**EEIG family member 2 (Eeig2), Mus musculus**

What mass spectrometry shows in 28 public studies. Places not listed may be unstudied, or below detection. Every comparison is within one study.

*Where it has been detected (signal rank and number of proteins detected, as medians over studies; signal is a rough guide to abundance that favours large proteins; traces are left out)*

* microglia  no. 3200 of 6300 (3 studies, 2600 to 3200)
* lung  no. 4100 of 6600 (1 study)
* C2C12 cells  no. 4300 of 7200 (1 study)
* brain  no. 5000 of 9400 (3 studies, 4100 to 5900)
* liver sinusoidal endothelial cells  no. 4200 of 6500 (1 study)
* spinal cord stem cell cultures  no. 4600 of 7700 (1 study)
* cortical neurons  no. 5100 of 8600 (1 study)
* striatum  no. 5400 of 7800 (1 study)
* visceral adipose tissue  no. 5900 of 8700 (1 study)
* primary neurons  no. 6100 of 9200 (1 study)
* subcutaneous adipose tissue  no. 6000 of 8700 (1 study)
* glomeruli  no. 6400 of 9700 (1 study)

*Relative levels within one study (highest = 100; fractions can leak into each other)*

* microglia 100, cultured microglia 18

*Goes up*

* mouse Ba/F3 cells expressing FLT3-ITD with the insertion in the juxtamembrane domain | quizartinib (24 h) vs untreated | 1.9× (n=4)
* mouse EPP2 pancreatic cancer cells with doxycycline-induced Cas9 | Elp3 knockout vs control, both with 50 nM rapamycin | 1.5× (n=5)
* mouse EPP2 pancreatic cancer cells with doxycycline-induced Cas9 | 50 nM rapamycin (40 h) vs DMSO in Elp3 knockout cells | 2.1× (n=5)

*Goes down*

* cytoplasmic fraction of bone marrow cells from INR leukemic mice co-cultured with bone marrow endothelial cells | Compound 27 Elovl1 inhibitor (5 days) vs vehicle | 1.6× (n=3)
* brain of C57BL/6J mice | 4 weeks vs 1 week of age | 2.3× (n=9)
* primary CD4+ T cells from mice transduced with an empty vector | CD3/CD28 activation for 24 h vs non-stimulated, empty vector | 2.1× (n=4)
* primary CD4+ T cells from mice transduced with an empty vector | CD3/CD28 activation for 48 h vs non-stimulated, empty vector | quantified only in Control unstimulated (n=4)
* decellularized extracellular matrix of colon from mice | DSS colitis day 10 vs healthy | 3.6× (n=5)
* decellularized extracellular matrix of colon from mice | DSS colitis day 38 vs healthy | 2.9× (n=5)
* decellularized extracellular matrix of colon from mice | DSS colitis day 80 vs healthy | 2.9× (n=5)
* right ventricle of mice | Pkp2 conditional knockout vs control | 1.9× (n=5)
* subcutaneous white adipose tissue of male C57BL/6J mice | cold (5 °C) vs thermoneutral (30 °C), 3 weeks | 1.7× (n=5)

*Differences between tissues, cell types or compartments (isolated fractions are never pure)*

* Mus musculus | cranial vs spinal motor neurons, both untreated at 0 h | 1.7× higher (n=2)

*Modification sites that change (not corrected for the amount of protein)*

* S162 phosphorylation (Q8BQS4): ULK1/ULK2 double knockout mouse embryonic fibroblasts | HBSS starvation (1 h) vs fed DMEM, in ULK1-re-expressing cells | 2.2× lower (n=5)
* S195 phosphorylation (Q8BQS4): mouse 3T3-L1 adipocytes differentiated in culture | dexamethasone vs untreated, both unstimulated | 2.1× higher (n=4)
* S197 phosphorylation (Q8BQS4): mouse 3T3-L1 adipocytes differentiated in culture | insulin (100 nM, 10 min) vs no insulin, in MPQ-treated cells | quantified only in MPQ insulin (n=4)
* S197 phosphorylation (Q8BQS4): mouse Ba/F3 pro-B cells expressing JAK2 V617F | Ybx1 shRNA knockdown vs non-targeting shRNA | 1.5× higher (n=4)
* S197 phosphorylation (Q8BQS4): mouse Ba/F3 cells expressing FLT3-ITD with the insertion in the juxtamembrane domain | quizartinib (24 h) vs untreated | 2.3× higher (n=4)
* S267 phosphorylation (Q8BQS4): mouse Ba/F3 cells expressing FLT3-ITD with the insertion in the juxtamembrane domain | quizartinib (24 h) vs untreated | 2.2× higher (n=4)
* S267 phosphorylation (Q8BQS4): mouse NMuMG mammary epithelial cells stably expressing the indicated construct | Fgfr2 lacking exon 18 overexpression vs GFP | 2.4× higher (n=4)
* S267 phosphorylation (Q8BQS4): mouse NMuMG mammary epithelial cells stably expressing the indicated construct | Fgfr2 lacking exon 18 vs full-length Fgfr2 | 1.8× higher (n=4)
* S267 phosphorylation (Q8BQS4): mouse NMuMG mammary epithelial cells stably expressing the indicated construct | Fgfr2 lacking exon 18 fused to Bicc1 vs full-length Fgfr2 fused to Bicc1 | 1.7× higher (n=3)
* Y188 phosphotyrosine (Q8BQS4): mouse NMuMG mammary epithelial cells stably expressing the indicated construct | Fgfr2 lacking exon 18 vs full-length Fgfr2 | 3.5× higher (n=3)
* Y332 phosphotyrosine (Q8BQS4): mouse NMuMG mammary epithelial cells stably expressing the indicated construct | Fgfr2 lacking exon 18 vs full-length Fgfr2 | 5× higher (n=3)